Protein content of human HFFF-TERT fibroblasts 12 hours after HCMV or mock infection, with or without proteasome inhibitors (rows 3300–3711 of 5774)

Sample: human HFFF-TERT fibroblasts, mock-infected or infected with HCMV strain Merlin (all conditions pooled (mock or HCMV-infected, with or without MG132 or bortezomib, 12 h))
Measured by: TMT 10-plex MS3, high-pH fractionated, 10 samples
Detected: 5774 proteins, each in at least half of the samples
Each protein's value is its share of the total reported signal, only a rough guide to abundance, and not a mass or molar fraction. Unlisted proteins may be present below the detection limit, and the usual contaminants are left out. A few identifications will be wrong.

| Rank | Gene | Organism | Abundance (ppm) |
| --- | --- | --- | --- |
| 3300 | AIDA | Homo sapiens | 58 |
| 3301 | WDR82 | Homo sapiens | 58 |
| 3302 | SBF1 | Homo sapiens | 58 |
| 3303 | NR4A2 | Homo sapiens | 58 |
| 3304 | SRR | Homo sapiens | 58 |
| 3305 | ARHGAP22 | Homo sapiens | 58 |
| 3306 | CTSK | Homo sapiens | 58 |
| 3307 | STK38L | Homo sapiens | 58 |
| 3308 | PPP1R8 | Homo sapiens | 58 |
| 3309 | PRTFDC1 | Homo sapiens | 58 |
| 3310 | RXRB | Homo sapiens | 58 |
| 3311 | KIF15 | Homo sapiens | 58 |
| 3312 | ZFPL1 | Homo sapiens | 58 |
| 3313 | DUSP11 | Homo sapiens | 58 |
| 3314 | NOA1 | Homo sapiens | 58 |
| 3315 | DBT | Homo sapiens | 58 |
| 3316 | SPC24 | Homo sapiens | 58 |
| 3317 | BACC1 | Homo sapiens | 58 |
| 3318 | MRPL43 | Homo sapiens | 58 |
| 3319 | BOLA2 | Homo sapiens | 58 |
| 3320 | TATDN1 | Homo sapiens | 58 |
| 3321 | NOP53 | Homo sapiens | 58 |
| 3322 | SUGP1 | Homo sapiens | 58 |
| 3323 | OTUD7B | Homo sapiens | 58 |
| 3324 | MB21D2 | Homo sapiens | 58 |
| 3325 | TRAPPC2 | Homo sapiens | 58 |
| 3326 | TAOK2 | Homo sapiens | 58 |
| 3327 | NOL8 | Homo sapiens | 58 |
| 3328 | B4GALT4 | Homo sapiens | 58 |
| 3329 | HMGN2 | Homo sapiens | 57 |
| 3330 | COMMD4 | Homo sapiens | 57 |
| 3331 | LRRC7 | Homo sapiens | 57 |
| 3332 | GPSM2 | Homo sapiens | 57 |
| 3333 | TMOD2 | Homo sapiens | 57 |
| 3334 | TELO2 | Homo sapiens | 57 |
| 3335 | KYAT3 | Homo sapiens | 57 |
| 3336 | CTCF | Homo sapiens | 57 |
| 3337 | TNKS2 | Homo sapiens | 57 |
| 3338 | HIF1AN | Homo sapiens | 57 |
| 3339 | AKAP17A | Homo sapiens | 57 |
| 3340 | HELZ | Homo sapiens | 57 |
| 3341 | LAMA1 | Homo sapiens | 57 |
| 3342 | LAMTOR2 | Homo sapiens | 57 |
| 3343 | ARRB2 | Homo sapiens | 57 |
| 3344 | H3C15 | Homo sapiens | 57 |
| 3345 | ITPR3 | Homo sapiens | 57 |
| 3346 | ORC3 | Homo sapiens | 57 |
| 3347 | SNRPD1 | Homo sapiens | 57 |
| 3348 | SLC30A9 | Homo sapiens | 57 |
| 3349 | MORC3 | Homo sapiens | 57 |
| 3350 | MRPS11 | Homo sapiens | 57 |
| 3351 | INTS8 | Homo sapiens | 57 |
| 3352 | PCCB | Homo sapiens | 57 |
| 3353 | ENOPH1 | Homo sapiens | 57 |
| 3354 | NUDT1 | Homo sapiens | 57 |
| 3355 | LRBA | Homo sapiens | 57 |
| 3356 | SETD1A | Homo sapiens | 57 |
| 3357 | KLC2 | Homo sapiens | 57 |
| 3358 | FAM162A | Homo sapiens | 57 |
| 3359 | EXOSC9 | Homo sapiens | 57 |
| 3360 | L3HYPDH | Homo sapiens | 57 |
| 3361 | NEK6 | Homo sapiens | 57 |
| 3362 | MDC1 | Homo sapiens | 57 |
| 3363 | OTULIN | Homo sapiens | 57 |
| 3364 | UTP4 | Homo sapiens | 57 |
| 3365 | PRUNE1 | Homo sapiens | 57 |
| 3366 | YTHDF3 | Homo sapiens | 57 |
| 3367 | TRAF2 | Homo sapiens | 57 |
| 3368 | NPC1 | Homo sapiens | 57 |
| 3369 | FXR2 | Homo sapiens | 57 |
| 3370 | TOP2A | Homo sapiens | 57 |
| 3371 | SCPEP1 | Homo sapiens | 57 |
| 3372 | LARS2 | Homo sapiens | 56 |
| 3373 | MRPL39 | Homo sapiens | 56 |
| 3374 | PUDP | Homo sapiens | 56 |
| 3375 | CNTNAP1 | Homo sapiens | 56 |
| 3376 | SGF29 | Homo sapiens | 56 |
| 3377 | VWA8 | Homo sapiens | 56 |
| 3378 | RABGEF1 | Homo sapiens | 56 |
| 3379 | TM9SF4 | Homo sapiens | 56 |
| 3380 | COG4 | Homo sapiens | 56 |
| 3381 | ADH4 | Homo sapiens | 56 |
| 3382 | KCTD15 | Homo sapiens | 56 |
| 3383 | ARFIP2 | Homo sapiens | 56 |
| 3384 | MAPKBP1 | Homo sapiens | 56 |
| 3385 | ARMH3 | Homo sapiens | 56 |
| 3386 | SMARCD1 | Homo sapiens | 56 |
| 3387 | BIRC2 | Homo sapiens | 56 |
| 3388 | RPTOR | Homo sapiens | 56 |
| 3389 | SEMA3C | Homo sapiens | 56 |
| 3390 | SYTL4 | Homo sapiens | 56 |
| 3391 | MYPN | Homo sapiens | 56 |
| 3392 | HDHD5 | Homo sapiens | 56 |
| 3393 | TRIM5 | Homo sapiens | 56 |
| 3394 | POLR1C | Homo sapiens | 56 |
| 3395 | GMPPA | Homo sapiens | 56 |
| 3396 | TK2 | Homo sapiens | 56 |
| 3397 | CDC42EP4 | Homo sapiens | 56 |
| 3398 | CLPB | Homo sapiens | 56 |
| 3399 | IVD | Homo sapiens | 56 |
| 3400 | TAP1 | Homo sapiens | 56 |
| 3401 | LIG4 | Homo sapiens | 56 |
| 3402 | RPS21 | Homo sapiens | 56 |
| 3403 | PPIL1 | Homo sapiens | 56 |
| 3404 | US24 | Human cytomegalovirus | 55 |
| 3405 | TTPAL | Homo sapiens | 55 |
| 3406 | TIA1 | Homo sapiens | 55 |
| 3407 | PLCD3 | Homo sapiens | 55 |
| 3408 | LSM14B | Homo sapiens | 55 |
| 3409 | FUBP3 | Homo sapiens | 55 |
| 3410 | SNTA1 | Homo sapiens | 55 |
| 3411 | TPP1 | Homo sapiens | 55 |
| 3412 | MASP1 | Homo sapiens | 55 |
| 3413 | ALAS1 | Homo sapiens | 55 |
| 3414 | GNA13 | Homo sapiens | 55 |
| 3415 | RAB3D | Homo sapiens | 55 |
| 3416 | TIPRL | Homo sapiens | 55 |
| 3417 | RAD54L2 | Homo sapiens | 55 |
| 3418 | ANAPC16 | Homo sapiens | 55 |
| 3419 | SIRT2 | Homo sapiens | 55 |
| 3420 | ACAD10 | Homo sapiens | 55 |
| 3421 | XRCC1 | Homo sapiens | 55 |
| 3422 | DDX51 | Homo sapiens | 55 |
| 3423 | TNPO3 | Homo sapiens | 55 |
| 3424 | QRSL1 | Homo sapiens | 55 |
| 3425 | UBAP1 | Homo sapiens | 55 |
| 3426 | TTK | Homo sapiens | 55 |
| 3427 | DCN | Homo sapiens | 55 |
| 3428 | RAC2 | Homo sapiens | 55 |
| 3429 | MED4 | Homo sapiens | 55 |
| 3430 | RIOK2 | Homo sapiens | 55 |
| 3431 | MRPL32 | Homo sapiens | 55 |
| 3432 | DDX60 | Homo sapiens | 55 |
| 3433 | SNRPG | Homo sapiens | 55 |
| 3434 | IMP3 | Homo sapiens | 55 |
| 3435 | TAPT1 | Homo sapiens | 55 |
| 3436 | ANTXR1 | Homo sapiens | 54 |
| 3437 | METTL14 | Homo sapiens | 54 |
| 3438 | TTC4 | Homo sapiens | 54 |
| 3439 | LIMD1 | Homo sapiens | 54 |
| 3440 | KIF11 | Homo sapiens | 54 |
| 3441 | TSPYL5 | Homo sapiens | 54 |
| 3442 | PPHLN1 | Homo sapiens | 54 |
| 3443 | ASAP2 | Homo sapiens | 54 |
| 3444 | MRPS7 | Homo sapiens | 54 |
| 3445 | DUS3L | Homo sapiens | 54 |
| 3446 | CDR2L | Homo sapiens | 54 |
| 3447 | NMI | Homo sapiens | 54 |
| 3448 | TPBG | Homo sapiens | 54 |
| 3449 | TXNL4B | Homo sapiens | 54 |
| 3450 | RRP15 | Homo sapiens | 54 |
| 3451 | NOSIP | Homo sapiens | 54 |
| 3452 | TBL3 | Homo sapiens | 54 |
| 3453 | ADAM9 | Homo sapiens | 54 |
| 3454 | GDF15 | Homo sapiens | 54 |
| 3455 | BCL10 | Homo sapiens | 54 |
| 3456 | TARS2 | Homo sapiens | 54 |
| 3457 | CCDC92 | Homo sapiens | 54 |
| 3458 | NSMAF | Homo sapiens | 54 |
| 3459 | CD59 | Homo sapiens | 54 |
| 3460 | ABHD11 | Homo sapiens | 54 |
| 3461 | LRWD1 | Homo sapiens | 54 |
| 3462 | TENT4B | Homo sapiens | 54 |
| 3463 | EMD | Homo sapiens | 54 |
| 3464 | SUMO3 | Homo sapiens | 54 |
| 3465 | TMEM87A | Homo sapiens | 54 |
| 3466 | RARA | Homo sapiens | 54 |
| 3467 | PLEKHA2 | Homo sapiens | 54 |
| 3468 | BICD1 | Homo sapiens | 53 |
| 3469 | CPT2 | Homo sapiens | 53 |
| 3470 | VAMP5 | Homo sapiens | 53 |
| 3471 | USP53 | Homo sapiens | 53 |
| 3472 | INTS1 | Homo sapiens | 53 |
| 3473 | TBCC | Homo sapiens | 53 |
| 3474 | ANXA3 | Homo sapiens | 53 |
| 3475 | CAPN7 | Homo sapiens | 53 |
| 3476 | LRSAM1 | Homo sapiens | 53 |
| 3477 | ABHD14B | Homo sapiens | 53 |
| 3478 | SFSWAP | Homo sapiens | 53 |
| 3479 | DVL3 | Homo sapiens | 53 |
| 3480 | PAIP1 | Homo sapiens | 53 |
| 3481 | MTMR10 | Homo sapiens | 53 |
| 3482 | DNAJA3 | Homo sapiens | 53 |
| 3483 | DDX3Y | Homo sapiens | 53 |
| 3484 | ATP1B1 | Homo sapiens | 53 |
| 3485 | PFKFB3 | Homo sapiens | 53 |
| 3486 | CCZ1B | Homo sapiens | 53 |
| 3487 | NFKB2 | Homo sapiens | 53 |
| 3488 | HMGN1 | Homo sapiens | 53 |
| 3489 | PHC2 | Homo sapiens | 53 |
| 3490 | RELCH | Homo sapiens | 53 |
| 3491 | NGLY1 | Homo sapiens | 53 |
| 3492 | CDK17 | Homo sapiens | 53 |
| 3493 | METTL13 | Homo sapiens | 53 |
| 3494 | YIPF3 | Homo sapiens | 53 |
| 3495 | RPS6KA4 | Homo sapiens | 53 |
| 3496 | TRIT1 | Homo sapiens | 53 |
| 3497 | RPS4Y2 | Homo sapiens | 53 |
| 3498 | PUS1 | Homo sapiens | 53 |
| 3499 | Q6ZSR9 | Homo sapiens | 53 |
| 3500 | SETD2 | Homo sapiens | 53 |
| 3501 | LZTS2 | Homo sapiens | 53 |
| 3502 | CERT1 | Homo sapiens | 53 |
| 3503 | KAT7 | Homo sapiens | 53 |
| 3504 | PIGK | Homo sapiens | 52 |
| 3505 | EXD2 | Homo sapiens | 52 |
| 3506 | IRF2BP1 | Homo sapiens | 52 |
| 3507 | PLEKHA6 | Homo sapiens | 52 |
| 3508 | ELOA | Homo sapiens | 52 |
| 3509 | SPTLC2 | Homo sapiens | 52 |
| 3510 | UHRF2 | Homo sapiens | 52 |
| 3511 | RBL1 | Homo sapiens | 52 |
| 3512 | RAPGEF2 | Homo sapiens | 52 |
| 3513 | YTHDC2 | Homo sapiens | 52 |
| 3514 | ZNF503 | Homo sapiens | 52 |
| 3515 | SENP3 | Homo sapiens | 52 |
| 3516 | SRA1 | Homo sapiens | 52 |
| 3517 | PPIH | Homo sapiens | 52 |
| 3518 | SH3GLB2 | Homo sapiens | 52 |
| 3519 | IRS1 | Human cytomegalovirus | 52 |
| 3520 | AMOTL1 | Homo sapiens | 52 |
| 3521 | USP25 | Homo sapiens | 52 |
| 3522 | IMP4 | Homo sapiens | 52 |
| 3523 | BCAM | Homo sapiens | 52 |
| 3524 | ATP2A3 | Homo sapiens | 52 |
| 3525 | TBC1D10A | Homo sapiens | 52 |
| 3526 | EZH2 | Homo sapiens | 52 |
| 3527 | MRPL50 | Homo sapiens | 52 |
| 3528 | SRCAP | Homo sapiens | 52 |
| 3529 | LRRC8D | Homo sapiens | 52 |
| 3530 | XRCC4 | Homo sapiens | 52 |
| 3531 | DYNLL2 | Homo sapiens | 52 |
| 3532 | CSGALNACT1 | Homo sapiens | 52 |
| 3533 | RBMXL1 | Homo sapiens | 52 |
| 3534 | GUK1 | Homo sapiens | 52 |
| 3535 | LIN7C | Homo sapiens | 52 |
| 3536 | FOXK1 | Homo sapiens | 52 |
| 3537 | AHDC1 | Homo sapiens | 52 |
| 3538 | FAR1 | Homo sapiens | 52 |
| 3539 | PEX3 | Homo sapiens | 52 |
| 3540 | SAAL1 | Homo sapiens | 52 |
| 3541 | PKD2 | Homo sapiens | 52 |
| 3542 | P3H2 | Homo sapiens | 52 |
| 3543 | HEBP2 | Homo sapiens | 51 |
| 3544 | USE1 | Homo sapiens | 51 |
| 3545 | KIF13A | Homo sapiens | 51 |
| 3546 | SMTN | Homo sapiens | 51 |
| 3547 | AGPAT5 | Homo sapiens | 51 |
| 3548 | TRAPPC11 | Homo sapiens | 51 |
| 3549 | USP18 | Homo sapiens | 51 |
| 3550 | BCL2L13 | Homo sapiens | 51 |
| 3551 | GPNMB | Homo sapiens | 51 |
| 3552 | NUP37 | Homo sapiens | 51 |
| 3553 | FTH1 | Homo sapiens | 51 |
| 3554 | NOC4L | Homo sapiens | 51 |
| 3555 | MED14 | Homo sapiens | 51 |
| 3556 | ATG5 | Homo sapiens | 51 |
| 3557 | CHML | Homo sapiens | 51 |
| 3558 | PDLIM4 | Homo sapiens | 51 |
| 3559 | CDK2 | Homo sapiens | 51 |
| 3560 | ACYP1 | Homo sapiens | 51 |
| 3561 | MED6 | Homo sapiens | 51 |
| 3562 | UNC13C | Homo sapiens | 51 |
| 3563 | AFTPH | Homo sapiens | 51 |
| 3564 | SRBD1 | Homo sapiens | 51 |
| 3565 | MIPEP | Homo sapiens | 51 |
| 3566 | GPAT4 | Homo sapiens | 51 |
| 3567 | SEC14L2 | Homo sapiens | 51 |
| 3568 | NEK1 | Homo sapiens | 51 |
| 3569 | MID1 | Homo sapiens | 51 |
| 3570 | NAA16 | Homo sapiens | 51 |
| 3571 | UTP3 | Homo sapiens | 51 |
| 3572 | HLA-E | Homo sapiens | 51 |
| 3573 | LYSMD2 | Homo sapiens | 51 |
| 3574 | PTPN1 | Homo sapiens | 51 |
| 3575 | ACADS | Homo sapiens | 51 |
| 3576 | RBL2 | Homo sapiens | 51 |
| 3577 | GPX7 | Homo sapiens | 51 |
| 3578 | HMGA1 | Homo sapiens | 51 |
| 3579 | SNX19 | Homo sapiens | 51 |
| 3580 | ARB2A | Homo sapiens | 50 |
| 3581 | DCP1B | Homo sapiens | 50 |
| 3582 | HSPB6 | Homo sapiens | 50 |
| 3583 | ZMYND19 | Homo sapiens | 50 |
| 3584 | CPSF7 | Homo sapiens | 50 |
| 3585 | ZDHHC13 | Homo sapiens | 50 |
| 3586 | TRMT5 | Homo sapiens | 50 |
| 3587 | CYLD | Homo sapiens | 50 |
| 3588 | TSR2 | Homo sapiens | 50 |
| 3589 | CNPY3 | Homo sapiens | 50 |
| 3590 | B3GLCT | Homo sapiens | 50 |
| 3591 | UBAC1 | Homo sapiens | 50 |
| 3592 | RABGGTA | Homo sapiens | 50 |
| 3593 | VPS52 | Homo sapiens | 50 |
| 3594 | NUP58 | Homo sapiens | 50 |
| 3595 | GOSR1 | Homo sapiens | 50 |
| 3596 | LPIN1 | Homo sapiens | 50 |
| 3597 | CALCOCO1 | Homo sapiens | 50 |
| 3598 | RAF1 | Homo sapiens | 50 |
| 3599 | ATXN3 | Homo sapiens | 50 |
| 3600 | MED15 | Homo sapiens | 50 |
| 3601 | UTP11 | Homo sapiens | 50 |
| 3602 | CHLSN | Homo sapiens | 50 |
| 3603 | PPM1B | Homo sapiens | 50 |
| 3604 | TRMT2A | Homo sapiens | 50 |
| 3605 | ZMIZ1 | Homo sapiens | 50 |
| 3606 | NIPSNAP2 | Homo sapiens | 49 |
| 3607 | DAB2IP | Homo sapiens | 49 |
| 3608 | WWP1 | Homo sapiens | 49 |
| 3609 | PEAK1 | Homo sapiens | 49 |
| 3610 | D2HGDH | Homo sapiens | 49 |
| 3611 | MXRA8 | Homo sapiens | 49 |
| 3612 | PTPN12 | Homo sapiens | 49 |
| 3613 | ANKRD50 | Homo sapiens | 49 |
| 3614 | SPAST | Homo sapiens | 49 |
| 3615 | SNIP1 | Homo sapiens | 49 |
| 3616 | ITPRID2 | Homo sapiens | 49 |
| 3617 | FAHD2B | Homo sapiens | 49 |
| 3618 | POLB | Homo sapiens | 49 |
| 3619 | NRAS | Homo sapiens | 49 |
| 3620 | PI4K2A | Homo sapiens | 49 |
| 3621 | UL97 | Human cytomegalovirus | 49 |
| 3622 | CASK | Homo sapiens | 49 |
| 3623 | PPP1R9B | Homo sapiens | 49 |
| 3624 | USP33 | Homo sapiens | 49 |
| 3625 | GPATCH8 | Homo sapiens | 49 |
| 3626 | EMC8 | Homo sapiens | 49 |
| 3627 | GALNT6 | Homo sapiens | 49 |
| 3628 | GORASP2 | Homo sapiens | 49 |
| 3629 | RRP36 | Homo sapiens | 49 |
| 3630 | MPLKIP | Homo sapiens | 49 |
| 3631 | FIG4 | Homo sapiens | 49 |
| 3632 | SSH1 | Homo sapiens | 49 |
| 3633 | LIMK2 | Homo sapiens | 49 |
| 3634 | NKRF | Homo sapiens | 49 |
| 3635 | C2CD5 | Homo sapiens | 49 |
| 3636 | CCDC28A | Homo sapiens | 49 |
| 3637 | NHERF2 | Homo sapiens | 49 |
| 3638 | MMAB | Homo sapiens | 49 |
| 3639 | SLC2A14 | Homo sapiens | 48 |
| 3640 | CCN2 | Homo sapiens | 48 |
| 3641 | HAPSTR1 | Homo sapiens | 48 |
| 3642 | ANKMY2 | Homo sapiens | 48 |
| 3643 | GIGYF1 | Homo sapiens | 48 |
| 3644 | NISCH | Homo sapiens | 48 |
| 3645 | TSC22D2 | Homo sapiens | 48 |
| 3646 | SNAP91 | Homo sapiens | 48 |
| 3647 | RAB4B | Homo sapiens | 48 |
| 3648 | SIX4 | Homo sapiens | 48 |
| 3649 | FGFR1 | Homo sapiens | 48 |
| 3650 | SENP1 | Homo sapiens | 48 |
| 3651 | SLC30A1 | Homo sapiens | 48 |
| 3652 | MTIF2 | Homo sapiens | 48 |
| 3653 | STK4 | Homo sapiens | 48 |
| 3654 | GCDH | Homo sapiens | 48 |
| 3655 | RBBP6 | Homo sapiens | 48 |
| 3656 | PDCD10 | Homo sapiens | 48 |
| 3657 | MET | Homo sapiens | 48 |
| 3658 | SUCLG1 | Homo sapiens | 48 |
| 3659 | PJA2 | Homo sapiens | 48 |
| 3660 | AAMP | Homo sapiens | 48 |
| 3661 | NAB2 | Homo sapiens | 48 |
| 3662 | NRBF2 | Homo sapiens | 48 |
| 3663 | WRN | Homo sapiens | 48 |
| 3664 | ALKBH5 | Homo sapiens | 48 |
| 3665 | RBM7 | Homo sapiens | 48 |
| 3666 | SKIC8 | Homo sapiens | 48 |
| 3667 | NDUFS5 | Homo sapiens | 48 |
| 3668 | EXTL3 | Homo sapiens | 48 |
| 3669 | PCCA | Homo sapiens | 47 |
| 3670 | MOB4 | Homo sapiens | 47 |
| 3671 | PPP4C | Homo sapiens | 47 |
| 3672 | BIN3 | Homo sapiens | 47 |
| 3673 | PHLDA3 | Homo sapiens | 47 |
| 3674 | STARD9 | Homo sapiens | 47 |
| 3675 | COASY | Homo sapiens | 47 |
| 3676 | IKBKG | Homo sapiens | 47 |
| 3677 | LYN | Homo sapiens | 47 |
| 3678 | MARCHF5 | Homo sapiens | 47 |
| 3679 | CHD8 | Homo sapiens | 47 |
| 3680 | RRAGD | Homo sapiens | 47 |
| 3681 | BCLAF1 | Homo sapiens | 47 |
| 3682 | NTAN1 | Homo sapiens | 47 |
| 3683 | ISG20L2 | Homo sapiens | 47 |
| 3684 | MIA2 | Homo sapiens | 47 |
| 3685 | RAB31 | Homo sapiens | 47 |
| 3686 | DCTN5 | Homo sapiens | 47 |
| 3687 | SLC25A10 | Homo sapiens | 47 |
| 3688 | SPINDOC | Homo sapiens | 47 |
| 3689 | TRPC4AP | Homo sapiens | 47 |
| 3690 | EML2 | Homo sapiens | 47 |
| 3691 | TNRC6B | Homo sapiens | 47 |
| 3692 | SPECC1 | Homo sapiens | 47 |
| 3693 | STX6 | Homo sapiens | 47 |
| 3694 | RPP40 | Homo sapiens | 47 |
| 3695 | REXO4 | Homo sapiens | 47 |
| 3696 | SIPA1 | Homo sapiens | 47 |
| 3697 | GSK3B | Homo sapiens | 47 |
| 3698 | SHROOM3 | Homo sapiens | 47 |
| 3699 | FER | Homo sapiens | 47 |
| 3700 | DNAJC1 | Homo sapiens | 47 |
| 3701 | MACO1 | Homo sapiens | 47 |
| 3702 | ANKRD12 | Homo sapiens | 47 |
| 3703 | APIP | Homo sapiens | 47 |
| 3704 | RALGAPA1 | Homo sapiens | 47 |
| 3705 | AP5Z1 | Homo sapiens | 47 |
| 3706 | PPIG | Homo sapiens | 47 |
| 3707 | MGME1 | Homo sapiens | 47 |
| 3708 | HECA | Homo sapiens | 47 |
| 3709 | PMVK | Homo sapiens | 47 |
| 3710 | CASP6 | Homo sapiens | 47 |
| 3711 | CINP | Homo sapiens | 47 |